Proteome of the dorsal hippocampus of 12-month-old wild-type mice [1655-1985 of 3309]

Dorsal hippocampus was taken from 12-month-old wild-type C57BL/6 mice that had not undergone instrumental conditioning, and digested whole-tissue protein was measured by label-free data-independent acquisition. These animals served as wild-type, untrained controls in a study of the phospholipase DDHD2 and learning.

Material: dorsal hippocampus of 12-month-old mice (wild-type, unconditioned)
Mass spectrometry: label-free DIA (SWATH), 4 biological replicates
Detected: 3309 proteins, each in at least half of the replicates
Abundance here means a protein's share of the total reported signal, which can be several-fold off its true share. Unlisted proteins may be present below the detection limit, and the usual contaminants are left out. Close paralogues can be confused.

1655. Sec1 family domain-containing protein 2 (Scfd2) | 73 ppm
1656. Exocyst complex component 3 (Exoc3) | 72 ppm
1657. Tudor and KH domain-containing protein (Tdrkh) | 72 ppm
1658. Microtubule-associated protein 1S (Map1s) | 72 ppm
1659. KH domain-containing, RNA-binding, signal transduction-associated protein 3 (Khdrbs3) | 72 ppm
1660. Proline-rich protein 7 (Prr7) | 72 ppm
1661. Galactokinase (Galk1) | 72 ppm
1662. ATP synthase subunit s, mitochondrial (Dmac2l) | 72 ppm
1663. Voltage-dependent L-type calcium channel subunit beta-3 (Cacnb3/Cacnb4/Cacnb1) | 72 ppm
1664. Elongation factor 1-delta (Eef1d) | 72 ppm
1665. Perilipin-4 (Plin4) | 72 ppm
1666. Alpha-centractin (Actr1a) | 72 ppm, found in 3 of 4
1667. EH domain-containing protein 4 (Ehd4/Ehd3) | 72 ppm
1668. Protein kinase C epsilon type (Prkce) | 72 ppm
1669. CTP synthase 1 (Ctps1) | 72 ppm
1670. Splicing factor 3B subunit 2 (Sf3b2) | 72 ppm
1671. Acyl-CoA:lysophosphatidylglycerol acyltransferase 1 (Lpgat1) | 71 ppm
1672. Trafficking protein particle complex subunit 3 (Trappc3) | 71 ppm
1673. Ras-related protein Rab-18 (Rab18) | 71 ppm
1674. BAG family molecular chaperone regulator 4 (Bag4) | 71 ppm
1675. Casein kinase II subunit alpha' (Csnk2a2) | 71 ppm
1676. Purine-rich element-binding protein gamma (Purg) | 71 ppm
1677. Neuromodulin (Gap43) | 71 ppm
1678. Calcium/calmodulin-dependent protein kinase type IV (Camk4) | 71 ppm
1679. BMP/retinoic acid-inducible neural-specific protein 1 (Brinp1) | 71 ppm
1680. Lambda-crystallin homolog (Cryl1) | 71 ppm
1681. DnaJ homolog subfamily B member 4 (Dnajb4) | 71 ppm
1682. Coiled-coil-helix-coiled-coil-helix domain-containing protein 7 (Chchd7) | 70 ppm
1683. Serine/threonine-protein kinase LMTK3 (Lmtk3) | 70 ppm
1684. Inositol polyphosphate-5-phosphatase A (Inpp5a) | 70 ppm
1685. Serine and arginine-rich splicing factor 11 (Srsf11) | 70 ppm
1686. Sodium- and chloride-dependent glycine transporter 1 (Slc6a9) | 70 ppm
1687. Transmembrane protein 132B (Tmem132b) | 70 ppm
1688. 2-methoxy-6-polyprenyl-1,4-benzoquinol methylase, mitochondrial (Coq5) | 70 ppm
1689. Saccharopine dehydrogenase-like oxidoreductase (Sccpdh) | 70 ppm
1690. Large ribosomal subunit protein uL14 (Rpl23) | 70 ppm
1691. Receptor-type tyrosine-protein phosphatase-like N (Ptprn) | 70 ppm
1692. Neuroligin-1 (Nlgn1) | 70 ppm
1693. Sec1 family domain-containing protein 1 (Scfd1) | 70 ppm
1694. Intraflagellar transport protein 46 homolog (Ift46) | 70 ppm
1695. Large ribosomal subunit protein uL15m (Mrpl15) | 69 ppm
1696. Ryanodine receptor 2 (Ryr2) | 69 ppm
1697. Regulator of chromosome condensation (Rcc1) | 69 ppm
1698. Ras-related GTP-binding protein C (Rragc) | 69 ppm
1699. Ras-related protein Rab-31 (Rab31) | 69 ppm
1700. Protein farnesyltransferase subunit beta (Fntb) | 69 ppm
1701. Histone deacetylase complex subunit SAP18 (Sap18) | 69 ppm
1702. Protein phosphatase 1 regulatory subunit 21 (Ppp1r21) | 69 ppm
1703. Integrin alpha-M (Itgam) | 69 ppm
1704. Leucyl-cystinyl aminopeptidase (Lnpep) | 69 ppm
1705. NEDD8-activating enzyme E1 catalytic subunit (Uba3) | 69 ppm
1706. Fucose mutarotase (Fuom) | 69 ppm
1707. ArfGAP with dual PH domains 1 (Adap1) | 69 ppm
1708. Ran-binding protein 3 (Ranbp3) | 69 ppm
1709. Protein NDRG4 (Ndrg4) | 69 ppm, found in 3 of 4
1710. Uridine 5'-monophosphate synthase (Umps) | 69 ppm
1711. Cleavage stimulation factor subunit 3 (Cstf3) | 69 ppm
1712. Paraspeckle component 1 (Pspc1) | 69 ppm
1713. ADP-ribose glycohydrolase MACROD1 (Macrod1) | 69 ppm
1714. Protein O-linked-mannose beta-1,4-N-acetylglucosaminyltransferase 2 (Pomgnt2) | 69 ppm
1715. Alpha-parvin (Parva) | 69 ppm
1716. Receptor-type tyrosine-protein phosphatase S (Ptprs) | 68 ppm
1717. Large ribosomal subunit protein eL6 (Rpl6) | 68 ppm
1718. Probable ATP-dependent RNA helicase DDX17 (Ddx17/Ddx5) | 68 ppm
1719. Lysophospholipase D GDPD1 (Gdpd1) | 68 ppm
1720. RNA-binding protein Nova-2 (Nova2) | 68 ppm
1721. E3 ubiquitin-protein ligase NEDD4 (Nedd4) | 68 ppm
1722. Tyrosine--tRNA ligase, mitochondrial (Yars2) | 68 ppm
1723. Protein disulfide-isomerase TMX3 (Tmx3) | 68 ppm
1724. Serine/threonine-protein kinase MRCK beta (Cdc42bpb) | 68 ppm
1725. Multiple epidermal growth factor-like domains protein 9 (Megf9) | 68 ppm
1726. Synaptoporin (Synpr) | 68 ppm
1727. SEC24 homolog C, COPII coat complex component (Sec24c) | 68 ppm
1728. Clathrin light chain B (Cltb) | 68 ppm
1729. Histidine--tRNA ligase, cytoplasmic (Hars1) | 68 ppm
1730. Calcium uniporter protein, mitochondrial (Mcu) | 68 ppm
1731. Protein BRICK1 (Brk1) | 68 ppm
1732. Synaptosomal-associated protein 25 (Snap25) | 67 ppm
1733. Sequestosome-1 (Sqstm1) | 67 ppm
1734. Aspartate beta-hydroxylase domain-containing protein 1 (Asphd1) | 67 ppm
1735. Rho-associated protein kinase 2 (Rock2) | 67 ppm
1736. Nuclear pore complex protein Nup93 (Nup93) | 67 ppm
1737. WD repeat and FYVE domain-containing protein 3 (Wdfy3) | 67 ppm
1738. Charged multivesicular body protein 4b (Chmp4b) | 67 ppm
1739. SUMO-activating enzyme subunit 2 (Uba2) | 67 ppm
1740. FAD-linked sulfhydryl oxidase ALR (Gfer) | 67 ppm
1741. SH3 and multiple ankyrin repeat domains protein 3 (Shank3) | 67 ppm
1742. Protein C19orf12 homolog (Q8WUR0) | 67 ppm
1743. Ubiquitin-conjugating enzyme E2 D2 (Ube2d2) | 67 ppm
1744. Sodium/hydrogen exchanger 1 (Slc9a1) | 67 ppm
1745. Calumenin (Calu) | 67 ppm
1746. Filamin-A (Flna) | 67 ppm
1747. Iron-sulfur clusters transporter ABCB7, mitochondrial (Abcb7) | 67 ppm
1748. N-acylethanolamine-hydrolyzing acid amidase (Naaa) | 67 ppm
1749. Ubiquitin-related modifier 1 (Urm1) | 67 ppm
1750. Rap1 GTPase-activating protein 2 (Rap1gap2) | 67 ppm
1751. 26S proteasome non-ATPase regulatory subunit 6 (Psmd6) | 67 ppm
1752. Protein stum homolog (Stum) | 66 ppm
1753. Protein EFR3 homolog A (Efr3a) | 66 ppm
1754. Mineralization regulator ANKH (Ankh) | 66 ppm
1755. DnaJ homolog subfamily C member 3 (Dnajc3) | 66 ppm
1756. Complexin-1 (Cplx1) | 66 ppm
1757. Proenkephalin-A (Penk) | 66 ppm
1758. B-cell receptor-associated protein 31 (Bcap31) | 66 ppm
1759. MMS19 nucleotide excision repair protein homolog (Mms19) | 66 ppm
1760. Amine oxidase [flavin-containing] A (Maoa) | 66 ppm
1761. Isoleucine--tRNA ligase, mitochondrial (Iars2) | 66 ppm
1762. Cold shock domain-containing protein C2 (Csdc2) | 66 ppm
1763. ATP synthase F(1) complex subunit epsilon, mitochondrial (Atp5f1e) | 66 ppm
1764. Protein piccolo (Pclo) | 66 ppm
1765. Calpain-1 catalytic subunit (Capn1) | 66 ppm, found in 3 of 4
1766. Mitochondrial import inner membrane translocase subunit TIM16 (Pam16) | 66 ppm
1767. Ubiquitin-like modifier-activating enzyme 5 (Uba5) | 66 ppm
1768. Catenin delta-1 (Ctnnd1) | 66 ppm
1769. Fumarylacetoacetase (Fah) | 66 ppm
1770. Glutamate decarboxylase 2 (Gad2) | 66 ppm
1771. Syndetin (Vps50) | 66 ppm
1772. SEC24 homolog B, COPII coat complex component (Sec24b) | 66 ppm
1773. Cysteine and glycine-rich protein 1 (Csrp1) | 65 ppm
1774. Protein-arginine deiminase type-2 (Padi2) | 65 ppm
1775. Voltage-dependent calcium channel subunit alpha-2/delta-3 (Cacna2d3) | 65 ppm
1776. N-terminal EF-hand calcium-binding protein 1 (Necab1) | 65 ppm
1777. Dipeptidyl peptidase 3 (Dpp3) | 65 ppm
1778. Phosphatidylinositol 4-kinase type 2-alpha (Pi4k2a) | 65 ppm
1779. Small ribosomal subunit protein eS12 (Rps12) | 65 ppm
1780. Secretory carrier-associated membrane protein 1 (Scamp1) | 65 ppm
1781. Heterogeneous nuclear ribonucleoprotein A1 (Hnrnpa1) | 65 ppm
1782. Apical junction component 1 homolog (Ajm1) | 65 ppm
1783. Eukaryotic translation initiation factor 1A (Eif1a) | 65 ppm
1784. Beta-galactosidase (Glb1) | 65 ppm
1785. Transportin-3 (Tnpo3) | 65 ppm
1786. Kinesin light chain 4 (Klc4) | 65 ppm
1787. Calcium uptake protein 3, mitochondrial (Micu3) | 65 ppm
1788. Nucleolar protein 56 (Nop56) | 65 ppm
1789. Large ribosomal subunit protein uL15 (Rpl27a) | 65 ppm
1790. Heterogeneous nuclear ribonucleoprotein U (Hnrnpu) | 64 ppm
1791. ADP-ribosylation factor GTPase-activating protein 1 (Arfgap1) | 64 ppm
1792. Core histone macro-H2A.2 (Macroh2a2) | 64 ppm
1793. Sodium/calcium exchanger 1 (Slc8a1) | 64 ppm
1794. Formin-binding protein 1-like (Fnbp1l) | 64 ppm
1795. Large ribosomal subunit protein uL23m (Mrpl23) | 64 ppm
1796. N-acyl-aliphatic-L-amino acid amidohydrolase (Acy1) | 64 ppm
1797. CREB-regulated transcription coactivator 1 (Crtc1) | 64 ppm
1798. Transcription elongation regulator 1 (Tcerg1) | 64 ppm
1799. Protein FAM171A2 (Fam171a2) | 64 ppm
1800. Leucine-rich repeat-containing protein 20 (Lrrc20) | 64 ppm
1801. ATP-dependent RNA helicase DDX1 (Ddx1) | 64 ppm
1802. THUMP domain-containing protein 1 (Thumpd1) | 64 ppm
1803. Cytosolic 5'-nucleotidase 3A (Nt5c3a) | 64 ppm
1804. Aspartate beta-hydroxylase domain-containing protein 2 (Asphd2) | 64 ppm
1805. Phosphoglucomutase-like protein 5 (Pgm5) | 64 ppm
1806. Mitochondrial amidoxime reducing component 2 (Mtarc2) | 64 ppm
1807. Glutaredoxin-1 (Glrx) | 63 ppm
1808. Lysosomal alpha-mannosidase (Man2b1) | 63 ppm
1809. Adapter Sh3bgrl (Sh3bgrl) | 63 ppm
1810. Interferon-inducible double-stranded RNA-dependent protein kinase activator A (Prkra) | 63 ppm, found in 3 of 4
1811. Lysophosphatidic acid phosphatase type 6 (Acp6) | 63 ppm
1812. Ras-related protein Rab-3C (Rab3c) | 63 ppm
1813. Cleavage and polyadenylation specificity factor subunit 6 (Cpsf6) | 63 ppm
1814. COMM domain-containing protein 6 (Commd6) | 63 ppm
1815. AP-3 complex subunit mu-2 (Ap3m2) | 63 ppm
1816. Glutathione S-transferase theta-1 (Gstt1) | 63 ppm
1817. Tripartite motif-containing protein 2 (Trim2) | 63 ppm
1818. Sphingosine kinase 2 (Sphk2) | 63 ppm
1819. Glia maturation factor beta (Gmfb) | 63 ppm
1820. WD repeat-containing protein 37 (Wdr37) | 63 ppm
1821. G-protein coupled receptor 37-like 1 (Gpr37l1) | 63 ppm
1822. Small ribosomal subunit protein mS22 (Mrps22) | 63 ppm
1823. Nascent polypeptide-associated complex subunit alpha, muscle-specific form (Naca) | 63 ppm
1824. Signal transducing adapter molecule 1 (Stam) | 63 ppm
1825. U2 small nuclear ribonucleoprotein A' (Snrpa1) | 62 ppm
1826. Cytohesin-3 (Cyth3/Cyth2) | 62 ppm
1827. Adenylate cyclase type 5 (Adcy5) | 62 ppm
1828. Potassium voltage-gated channel subfamily KQT member 3 (Kcnq3) | 62 ppm
1829. Phosphatidylinositol-3-phosphate phosphatase MTMR1 (Mtmr1) | 62 ppm
1830. Ras GTPase-activating-like protein IQGAP2 (Iqgap2) | 62 ppm
1831. Eukaryotic translation initiation factor 3 subunit L (Eif3l) | 62 ppm
1832. Methionine aminopeptidase 1 (Metap1) | 62 ppm, found in 3 of 4
1833. Bifunctional glutamate/proline--tRNA ligase (Eprs1) | 62 ppm
1834. Phosphoethanolamine/phosphocholine phosphatase (Phospho1) | 62 ppm
1835. Sulfotransferase 4A1 (Sult4a1) | 62 ppm
1836. Tubulin-specific chaperone D (Tbcd) | 62 ppm
1837. Nesprin-1 (Syne1) | 62 ppm
1838. Calponin-3 (Cnn3) | 62 ppm
1839. Elongation factor 1-beta (Eef1b) | 62 ppm
1840. CDK5 regulatory subunit-associated protein 3 (Cdk5rap3) | 62 ppm
1841. Secernin-3 (Scrn3) | 62 ppm
1842. DAZ-associated protein 1 (Dazap1) | 61 ppm, found in 3 of 4
1843. Trafficking protein particle complex subunit 10 (Trappc10) | 61 ppm
1844. Sorting nexin-5 (Snx5) | 61 ppm
1845. Cyclin-dependent kinase 14 (Cdk14) | 61 ppm
1846. BTB/POZ domain-containing protein KCTD16 (Kctd16) | 61 ppm
1847. C2 calcium-dependent domain-containing protein 4C (C2cd4c) | 61 ppm
1848. Mitogen-activated protein kinase 8 (Mapk8) | 61 ppm
1849. Protein unc-119 homolog A (Unc119) | 61 ppm
1850. Beta-arrestin-1 (Arrb1) | 61 ppm
1851. Glutathione synthetase (Gss) | 61 ppm
1852. Tyrosine-protein phosphatase non-receptor type 5 (Ptpn5) | 61 ppm
1853. S-adenosylmethionine synthase isoform type-2 (Mat2a) | 61 ppm
1854. Plexin-B2 (Plxnb2) | 61 ppm
1855. Diacylglycerol kinase gamma (Dgkg) | 61 ppm
1856. Protein tweety homolog 3 (Ttyh3) | 61 ppm
1857. Mitochondrial nicotinamide adenine dinucleotide transporter SLC25A51 (Slc25a51) | 61 ppm
1858. CBP80/20-dependent translation initiation factor (Ctif) | 61 ppm
1859. Coatomer subunit beta (Copb1) | 61 ppm
1860. Inositol monophosphatase 1 (Impa1) | 61 ppm
1861. Polypyrimidine tract-binding protein 1 (Ptbp1) | 61 ppm
1862. Spermidine synthase (Srm) | 61 ppm
1863. Proteasome activator complex subunit 3 (Psme3) | 61 ppm
1864. Selenide, water dikinase 1 (Sephs1) | 60 ppm
1865. Guanine nucleotide-binding protein G(I)/G(S)/G(O) subunit gamma-7 (Gng7) | 60 ppm, found in 3 of 4
1866. Dehydrogenase/reductase SDR family member 7B (Dhrs7b) | 60 ppm
1867. Copine-9 (Cpne9) | 60 ppm
1868. Heterogeneous nuclear ribonucleoprotein Q (Syncrip) | 60 ppm
1869. NADH dehydrogenase [ubiquinone] 1 alpha subcomplex subunit 7 (Ndufa7) | 60 ppm
1870. Neurofibromin (Nf1) | 60 ppm
1871. Protein canopy homolog 2 (Cnpy2) | 60 ppm
1872. Probable ATP-dependent RNA helicase DDX6 (Ddx6) | 60 ppm
1873. RasGEF domain family, member 1A (Rasgef1a) | 60 ppm
1874. Cytoplasmic dynein 1 intermediate chain 1 (Dync1i1) | 60 ppm
1875. E3 ubiquitin-protein ligase KCMF1 (Kcmf1) | 60 ppm
1876. Aldehyde dehydrogenase family 3 member A2 (Aldh3a2) | 60 ppm
1877. Fibronectin type III and SPRY domain-containing protein 1 (Fsd1) | 60 ppm
1878. Mitochondrial fission regulator 1-like (Mtfr1l) | 60 ppm
1879. Trifunctional purine biosynthetic protein adenosine-3 (Gart) | 60 ppm
1880. Sorting nexin-14 (Snx14) | 60 ppm
1881. Isochorismatase domain-containing protein 2B (Isoc2b) | 60 ppm
1882. Protein phosphatase 1A (Ppm1a) | 60 ppm
1883. Monoacylglycerol lipase ABHD6 (Abhd6) | 60 ppm
1884. Casein kinase I isoform alpha (Csnk1a1) | 60 ppm
1885. Nectin-1 (Nectin1) | 60 ppm
1886. Tyrosine 3-monooxygenase (Th) | 60 ppm, found in 3 of 4
1887. Ras-related protein Rab-35 (Rab35) | 60 ppm
1888. Potassium voltage-gated channel subfamily A member 6 (Kcna6) | 60 ppm
1889. Inositol 1,4,5-trisphosphate-gated calcium channel ITPR1 (Itpr1) | 60 ppm
1890. 3-oxoacyl-[acyl-carrier-protein] reductase (Cbr4) | 60 ppm
1891. UPF0606 protein KIAA1549 (Kiaa1549) | 60 ppm
1892. Arylsulfatase A (Arsa) | 60 ppm
1893. 3-ketoacyl-CoA thiolase, mitochondrial (Acaa2) | 59 ppm
1894. Plexin-B1 (Plxnb1) | 59 ppm
1895. Cytochrome c oxidase assembly protein COX20, mitochondrial (Cox20) | 59 ppm
1896. Enolase-phosphatase E1 (Enoph1) | 59 ppm
1897. BRISC and BRCA1-A complex member 2 (Babam2) | 59 ppm
1898. Delta(3,5)-Delta(2,4)-dienoyl-CoA isomerase, mitochondrial (Ech1) | 59 ppm
1899. Phosphatidylinositol 3-kinase regulatory subunit alpha (Pik3r1) | 59 ppm
1900. Protein MON2 homolog (Mon2) | 59 ppm
1901. Shiftless antiviral inhibitor of ribosomal frameshifting protein homolog (Shfl) | 59 ppm
1902. ER membrane protein complex subunit 1 (Emc1) | 59 ppm
1903. Prenylcysteine oxidase 1-like (Pcyox1l) | 59 ppm, found in 3 of 4
1904. Hsp70-binding protein 1 (Hspbp1) | 59 ppm
1905. Constitutive coactivator of PPAR-gamma-like protein 1 (FAM120A) | 59 ppm
1906. Scaffold attachment factor B1 (Safb) | 59 ppm, found in 3 of 4
1907. Sodium bicarbonate cotransporter 3 (Slc4a7) | 59 ppm
1908. Sorting nexin-15 (Snx15) | 59 ppm
1909. Ubiquitin carboxyl-terminal hydrolase isozyme L5 (Uchl5) | 59 ppm
1910. DNA-directed RNA polymerases I and III subunit RPAC1 (Polr1c) | 59 ppm, found in 3 of 4
1911. Selenoprotein M (Selenom) | 59 ppm
1912. Lysophosphatidylcholine acyltransferase 1 (Lpcat1) | 59 ppm
1913. Neuroligin-3 (Nlgn3) | 59 ppm
1914. Sortilin (Sort1) | 58 ppm
1915. Chromodomain-helicase-DNA-binding protein 4 (Chd4) | 58 ppm
1916. Neuronal pentraxin receptor (Nptxr) | 58 ppm
1917. Isoleucine--tRNA ligase, cytoplasmic (Iars1) | 58 ppm
1918. Neurabin-1 (Ppp1r9a) | 58 ppm
1919. Mitogen-activated protein kinase kinase kinase 10 (Map3k10) | 58 ppm
1920. Histone H2A type 1-B (H2ac4/H2ac6/H2ac7/…) | 58 ppm, found in 3 of 4
1921. Dynein axonemal heavy chain 3 (Dnah3) | 58 ppm, found in 3 of 4
1922. Large ribosomal subunit protein uL4m (Mrpl4) | 58 ppm
1923. Disks large homolog 1 (Dlg1) | 58 ppm
1924. Glycogen synthase kinase-3 alpha (Gsk3a) | 58 ppm
1925. GTP-binding protein Di-Ras2 (Diras2) | 58 ppm
1926. Endoplasmic reticulum junction formation protein lunapark (Lnpk) | 58 ppm
1927. Myosin-11 (Myh11/Myh10) | 58 ppm, found in 3 of 4
1928. Transmembrane anterior posterior transformation protein 1 (Tapt1) | 58 ppm
1929. Cilia- and flagella-associated protein 36 (Cfap36) | 58 ppm
1930. CUGBP Elav-like family member 1 (Celf1) | 58 ppm
1931. Ubiquitin-like modifier-activating enzyme ATG7 (Atg7) | 58 ppm
1932. Homer protein homolog 1 (Homer1) | 58 ppm
1933. Filamin-B (Flnb) | 58 ppm
1934. Talin-2 (Tln2) | 58 ppm
1935. Secretogranin-1 (Chgb) | 58 ppm
1936. Dipeptidyl peptidase 9 (Dpp9) | 58 ppm
1937. Regulation of nuclear pre-mRNA domain-containing protein 1B (Rprd1b) | 58 ppm
1938. Thioredoxin, mitochondrial (Txn2) | 57 ppm
1939. Nucleoporin 205 (Nup205) | 57 ppm
1940. Outer mitochondrial transmembrane helix translocase (Atad1) | 57 ppm
1941. Aldehyde dehydrogenase 1A1 (Aldh1a1) | 57 ppm
1942. Actin-binding LIM protein 1 (Ablim1) | 57 ppm
1943. Abl interactor 2 (Abi2) | 57 ppm
1944. Large ribosomal subunit protein uL22 (Rpl17) | 57 ppm
1945. 5'-3' exoribonuclease 2 (Xrn2) | 57 ppm
1946. RAS guanyl-releasing protein 2 (Rasgrp2) | 57 ppm
1947. Synapse-associated protein 1 (Syap1) | 57 ppm
1948. Neurabin-2 (Ppp1r9b) | 57 ppm
1949. Aminopeptidase B (Rnpep) | 57 ppm
1950. Rho GTPase-activating protein 21 (Arhgap21) | 57 ppm, found in 2 of 4
1951. Alpha-ketoglutarate dehydrogenase component 4 (Kgd4) | 57 ppm
1952. Large ribosomal subunit protein uL4 (Rpl4) | 57 ppm
1953. Glutamate--cysteine ligase regulatory subunit (Gclm) | 57 ppm
1954. Clusterin (Clu) | 57 ppm, found in 3 of 4
1955. Exportin-5 (Xpo5) | 57 ppm
1956. Ras-related protein Rap-2a (Rap2a) | 57 ppm
1957. F-box/LRR-repeat protein 16 (Fbxl16) | 56 ppm
1958. E3 ubiquitin-protein ligase HECW2 (Hecw2) | 56 ppm, found in 3 of 4
1959. BTB/POZ domain-containing protein KCTD21 (Kctd21) | 56 ppm
1960. Neural cell adhesion molecule L1-like protein (Chl1) | 56 ppm
1961. Centrosomal protein of 170 kDa (Cep170) | 56 ppm
1962. Armadillo-like helical domain-containing protein 3 (Armh3) | 56 ppm
1963. ADP-ribosylation factor-binding protein GGA1 (Gga1) | 56 ppm
1964. COMM domain-containing protein 5 (Commd5) | 56 ppm
1965. Kinesin light chain 1 (Klc1) | 56 ppm
1966. Signal peptidase complex catalytic subunit SEC11C (Sec11c) | 56 ppm
1967. Ras-related protein Rab-6A (Rab6a) | 56 ppm
1968. Propionyl-CoA carboxylase beta chain, mitochondrial (Pccb) | 56 ppm
1969. 3-mercaptopyruvate sulfurtransferase (Mpst) | 56 ppm
1970. Calmin (Clmn) | 56 ppm
1971. Elongator complex protein 3 (Elp3) | 56 ppm
1972. Adenylosuccinate synthetase isozyme 2 (Adss2) | 56 ppm
1973. Large ribosomal subunit protein bL19m (Mrpl19) | 56 ppm
1974. Kinesin-like protein KIF21A (Kif21a) | 56 ppm
1975. m7GpppX diphosphatase (Dcps) | 56 ppm
1976. Vacuolar protein sorting-associated protein 45 (Vps45) | 56 ppm
1977. 26S proteasome regulatory subunit 8 (Psmc5) | 55 ppm
1978. Protein S100-A11 (S100a11) | 55 ppm
1979. Large ribosomal subunit protein uL18 (Rpl5) | 55 ppm
1980. Calpain-2 catalytic subunit (Capn2) | 55 ppm
1981. Pirin (Pir) | 55 ppm
1982. Stromal membrane-associated protein 2 (Smap2) | 55 ppm
1983. Golgi reassembly-stacking protein 2 (Gorasp2) | 55 ppm
1984. Ubiquitin-fold modifier 1 (Ufm1) | 55 ppm
1985. Sorting nexin-12 (Snx12) | 55 ppm, found in 3 of 4